Neurospora crassa Large ribosomal subunit protein uL3 (rpl-3)

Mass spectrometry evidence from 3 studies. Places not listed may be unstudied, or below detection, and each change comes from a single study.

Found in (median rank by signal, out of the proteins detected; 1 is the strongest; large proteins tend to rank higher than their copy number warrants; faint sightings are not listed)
  cultured cells; rank 38 of 3200 (2 studies, 36 to 40)
  mycelium; rank 70 of 3600 (1 study)
  conidia; rank 210 of 3600 (1 study)